# Mannan-binding lectin serine protease 2 (MASP2) in Homo sapiens

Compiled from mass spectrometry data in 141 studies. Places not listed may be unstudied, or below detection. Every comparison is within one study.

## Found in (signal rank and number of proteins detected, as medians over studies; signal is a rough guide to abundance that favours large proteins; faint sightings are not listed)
* urine — no. 58 of 700 (16 studies, middle half 27 to 64)
* amniotic fluid — no. 340 of 1700 (2 studies, 290 to 400)
* blood plasma — no. 200 of 400 (37 studies, middle half 170 to 240)
* blood plasma (Homo sapiens with Severe acute respiratory syndrome coronavirus 2) — no. 170 of 290 (1 study)
* synovial fluid — no. 220 of 490 (1 study)
* blood serum — no. 230 of 420 (16 studies, middle half 200 to 250)
* intervertebral disc — no. 430 of 1400 (1 study)
* surgical drain fluid — no. 470 of 1700 (1 study)
* drain fluid — no. 470 of 1500 (1 study)
* follicular fluid — no. 470 of 980 (1 study)
* wound fluid — no. 470 of 750 (1 study)
* aqueous humor — no. 670 of 1500 (2 studies, 650 to 690)
* lymph node perfusate — no. 710 of 1500 (1 study)
* intervertebral disc (Homo sapiens with Mycobacterium tuberculosis) — no. 830 of 1400 (1 study)
* hepatocyte spheroids — no. 1400 of 3700 (1 study)
* aortic valve — no. 1600 of 3800 (1 study)
* thoracic aorta — no. 2200 of 6800 (1 study)
* temporal artery — no. 2000 of 4200 (1 study)
* femoral artery — no. 1900 of 3600 (1 study)
* occipital artery — no. 2100 of 4200 (1 study)
* liver — no. 2500 of 5600 (3 studies, 2300 to 2600)
* skull — no. 2000 of 3300 (1 study)
* hepatocytes — no. 2700 of 5100 (1 study)
* carotid atherosclerotic plaque — no. 2600 of 4400 (1 study)
* skin — no. 2800 of 5100 (2 studies, 2600 to 3000)
* pleura — no. 3200 of 5500 (1 study)
* breast — no. 3800 of 7300 (1 study)
* liver metastasis — no. 4400 of 7000 (1 study)
* iPSC-derived macrophages — no. 5000 of 9100 (1 study)
* head and neck squamous cell carcinoma tumor — no. 5800 of 9200 (1 study)
* municipal wastewater influent (microbial community with Homo sapiens) — no. 5900 of 9000 (1 study)

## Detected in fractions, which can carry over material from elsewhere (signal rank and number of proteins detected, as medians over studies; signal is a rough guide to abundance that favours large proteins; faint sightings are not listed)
* urine, extracellular vesicles — no. 38 of 1300 (10 studies, middle half 17 to 100)
* hemodialysis filter membrane eluate, eluate — no. 67 of 1000 (1 study)
* blood serum, depleted of abundant proteins — no. 150 of 800 (8 studies, middle half 110 to 170)
* blood plasma, depleted of abundant proteins — no. 150 of 760 (19 studies, middle half 110 to 160)
* blood plasma, extracellular vesicles — no. 210 of 950 (5 studies, 66 to 240)

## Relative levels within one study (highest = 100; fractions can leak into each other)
* fractions of blood plasma: depleted of abundant proteins 100, extracellular vesicles 76, whole 46

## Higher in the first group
* term vs second trimester gestation [extracellular vesicles isolated from human amniotic fluid]: 6.2-fold (n=6)
* ancestral SARS-CoV-2 (7 days) vs UV-inactivated ancestral virus [human Calu-3 lung adenocarcinoma cells]: 1.7-fold (n=3)
* ancestral SARS-CoV-2 (7 days) vs not infected [human Calu-3 lung adenocarcinoma cells]: 1.5-fold (n=3)
* alpha variant SARS-CoV-2 (7 days) vs not infected [human Calu-3 lung adenocarcinoma cells]: 2.4-fold (n=3)
* subarachnoid hemorrhage vs control [cerebrospinal fluid from human patients]: 2.6-fold (n=4)
* reconditioning with whole blood vs decellularized [tissue-engineered human veins]: 6.3-fold (n=15)

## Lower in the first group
* adrenocortical tumour vs normal adrenal tissue [adrenal gland tissue from children]: 2.4-fold (n=32)
* 7 days storage vs immediate processing, citrate tube [large extracellular vesicles isolated from blood plasma of healthy adults]: quantified only in Citrate 0 d (n=3)
* 4 months after COVID-19 vs acute phase [serum from human adults depleted of abundant proteins]: 1.6-fold (n=16)
* 3 months postpartum vs third trimester of pregnancy [serum from mothers in a mother-infant cohort]: 2.5-fold (n=22)
* triple-negative breast tumor vs matched adjacent non-tumor tissue [surgically resected breast tissue from patients with triple-negative breast cancer]: 2.4-fold (n=9)
* hepatocellular carcinoma tumor vs adjacent non-tumor tissue [liver tissue from patients with hepatocellular carcinoma]: 1.7-fold (n=124)
* CKD stage 3 vs healthy controls [urine of adult people]: 3.5-fold (n=6)
* CKD stage 5 vs healthy controls [urine of adult people]: 3.7-fold (n=6)
* CKD stage 5 vs CKD stage 1 [urine of adult people]: 4-fold (n=9)

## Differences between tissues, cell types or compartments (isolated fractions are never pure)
* extracellular vesicles vs neat plasma [Homo sapiens blood plasma]: 2.2-fold lower (n=2, technical repeats)
* hepatic stellate cells vs hepatocytes [Homo sapiens]: quantified only in Hepatocytes (n=3)
* liver sinusoidal endothelial cells vs hepatocytes [Homo sapiens]: quantified only in Hepatocytes (n=3)
* synovial fluid vs blood plasma [Homo sapiens]: 1.7-fold lower (n=9)